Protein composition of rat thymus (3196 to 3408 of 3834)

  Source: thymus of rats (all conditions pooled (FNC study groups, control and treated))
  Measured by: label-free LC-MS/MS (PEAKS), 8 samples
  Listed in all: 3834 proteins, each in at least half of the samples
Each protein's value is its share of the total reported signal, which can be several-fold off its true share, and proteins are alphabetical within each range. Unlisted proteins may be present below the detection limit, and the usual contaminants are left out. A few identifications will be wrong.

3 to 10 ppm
A0A0G2JXB7 (Ig-like domain-containing protein); A0A0G2K4A4 (Ig-like domain-containing protein); A0A0G2K5D3 (Chromo domain-containing protein); Aaas [D3ZNS8]; Abi3 [Q6AYC6]; Acox3 [F1M9A7]; Acsl4 [O35547]; Actg1 [P63259]; Adpgk [G3V784]; Agk [D3Z9L0]; Agrn [F1LPF2]; Ap1m2 [B2RZA4]; Arl14ep [Q5FVK8]; Ascc2 [D3ZPJ9]; Atad5 [D4A058]; Atg16l1 [D3ZFK6]; Atg5 [Q3MQ06]; Atp13a1 [B5DEX7]; Atpaf2 [D3ZTW7]; Bag5 [Q5QJC9]; Baz1a [F1M4U9]; Bdh2 [D4A1J4]; Bpnt1 [Q9Z1N4]; Brd8 [A0A0G2JWN9]; Btk [Q5S255].
C1qb [P31721]; Cacul1 [Q5XI53]; Cast [F1LPH1]; Ccl21 [Q5RJN3]; Ccnd3 [Q5U321]; Ccs [A0A0G2JSZ9]; Cd36 [A0A096MJ39]; Cdca7 [Q4KM91]; Cdk12 [A0A0G2K5U7]; Cep41 [Q4KM37]; Cfap36 [Q4V8E4]; Chchd6 [D4A7N1]; Chek2 [Q9R019]; Clu [G3V836]; Cnpy4 [B1WC84]; Cog2 [D3ZT01]; Cog5 [A0A0G2K9P5]; Cox7a2l [B2RYT5]; Cpne3 [D3ZLA3]; Crot [Q6GMN6]; Cutc [D4A6T5]; Cyth1 [B2GUV0]; Dctd [D3ZXS5]; Dffa [A0A0G2JY18]; Dip2b [A0A0G2JY22].
Dmap1 [Q568Y6]; Eif2b3 [P70541]; Eif4h [Q5XI72]; Emc3 [Q5U2V8]; Emc7 [D3ZQL1]; Esf1 [Q76MT4]; Exoc3 [Q62825]; Eya3 [D3ZHX6]; F1LXY6 (Ig-like domain-containing protein); Fam136a [B0BN94]; Fam162a [Q4QQV3]; Fanci [D3Z840]; Fbxo22 [Q32Q88]; Fech [D3ZBM3]; Fgd3 [A0A0G2K2U9]; Galt [P43424]; Gamt [G3V960]; Ganc [D4A7G5]; Gna11 [G3V6Q6]; Gne [A0A0G2K7T2]; Golgb1 [G3V6A8]; Gstz1 [A0A0G2K6H2]; H6pd [D4A7D7]; Hck [P50545]; Htt [P51111].
Ido1 [F1LMC9]; Il2rg [Q7TP53]; Inip [D3Z914]; Ints5 [D3ZTW1]; Irf2bpl [M0R567]; Irgm2 [J7P1Z1]; Iscu [B2RZ79]; Itch [A0A0G2K9T1]; Itgav [A0A0G2JVZ6]; Jagn1 [Q4KM64]; Kat6a [Q5TKR9]; Kif20a [B1WC01]; Kif21b [A0A0G2K7Q9]; Kin [D3ZRI6]; Kpna3 [Q56R18]; Kpna4 [Q56R17]; Lad1 [G3V779]; Leng8 [A0A0G2K0W4]; Llgl1 [Q8K4K5]; LOC120096209 [F1M4G6]; LOC687813 [B0BN61]; LOC691695 [M0R5I8]; Lrch1 [B2GV98]; Lrch3 [D4A8M4]; Lrpap1 [Q99068].
Lztfl1 [Q562C6]; Man2c1 [P21139]; Map2k2 [P36506]; Mapk14 [P70618]; Mcee [D4A197]; Med1 [D3ZRN2]; Med23 [Q5EB59]; Med4 [Q561Q8]; Melk [D4A6T6]; Mfsd10 [D3ZD83]; Mlf2 [D3ZPN3]; Mospd2 [A0A0G2K8D1]; Mrc1 [D3ZD31]; Mrpl39 [M0R6J0]; Mrpl44 [Q4G067]; Mrps10 [Q7TQ82]; Mrps27 [D4A3E8]; Msl1 [D3ZBD0]; Mtmr12 [Q5FVM6]; Mtmr6 [A0A0G2JXT6]; Myo18a [D3ZFD0]; Naaa [Q5KTC7]; NADH1 [Q8SEZ8]; Nckap1 [P55161]; Ncoa2 [F1MA61].
Ndrg3 [Q6AYR2]; Nek7 [D3ZBE5]; Nelfe [Q6MG75]; Neu1 [Q6MG70]; Nmi [F1LQS0]; Nop14 [A0A0G2K0Z9]; Nop16 [Q1RP77]; Nsmaf [F1M974]; Nt5e [Q66HL0]; Nudt9 [Q5XIG0]; P4ha1 [P54001]; Pag1 [Q9JM80]; Patz1 [A0A0G2K2T7]; Pbx2 [Q6MG87]; Pdxdc1 [B5DFK8]; Pex5 [Q2M2R8]; Phip [F1M3B3]; Pip4k2b [O88377]; Plek [A0A0G2K393]; Plxnd1 [D4AA77]; Pofut1 [Q6EV70]; Polr1b [O54888]; Ppp1r11 [Q6MFY6]; Ppp2r5e [A0A0G2JTA1]; Ppp4r1 [F1LRK9].
Prkcb [A0A0G2K5Q0]; Prnp [P13852]; Prrc2a [Q6MG48]; Psme4 [A0A0G2KAX0]; Ptprf [A0A0G2JT62]; Rab22a [B0BN19]; Rab3d [Q63942]; Rab9a [Q99P75]; Rbm28 [D4A5K7]; Rbm45 [G3V9K8]; Rbm6 [D4ACW0]; Rbmx [Q4V898]; Reps1 [A0A0G2JZY3]; Rhot1 [A1L1L6]; Rif1 [A0A0G2KB73]; Ripk1 [D3ZYL0]; RMCP-9 [P97595]; Rpl7l1 [D4A1K2]; Rps6ka5 [A0A0G2K366]; Rras2 [Q5BJU0]; Rsf1 [D3ZGQ8]; rt1-E [Q31267]; Scly [Q68FT9]; Serpinf1 [Q80ZA3]; Sirt7 [B2RZ55].
Slc9a9 [D4A7H1]; Smc6 [D4AB26]; Sp4 [Q63158]; Sptan1 [Q6IRK8]; Srbd1 [D4A9B0]; Stn1 [A0A0H2UHR9]; Strip1 [G3V8E2]; Synj2bp [Q9WVJ4]; Taf5l [B1H284]; Taf6l [B5DF37]; Tax1bp3 [A0A1W2Q5Z6]; Tdrd7 [Q9R1R4]; Tmem106b [Q6AYA5]; Tpmt [Q9Z0T0]; Trappc3 [Q5U1Z2]; Triobp [B5DFF5]; Trip11 [D4ABD7]; Ttc27 [D3ZTG2]; Tubb2b [Q3KRE8]; Tyw1 [B5DF48]; Uap1 [D3ZF39]; Ubl7 [Q6AY24]; Ubxn4 [Q5HZY0]; Uckl1 [D3ZYQ8]; Ugdh [G3V6C4].
Uros [Q5XIF2]; Usp25 [D4ACD3]; Vrk3 [Q66HC2]; Wbp4 [Q5HZF2]; Wdr36 [F1MA04]; Wdr75 [A0A0G2K9A7]; Wdr91 [B2RYI0]; Yme1l1 [Q925S8]; Ythdf1 [Q4V8J6]; Zbtb1 [Q672J3]; Zc3h15 [Q6U6G5]; Zfp91 [F1MAJ8]; Zzef1 [D3ZG78].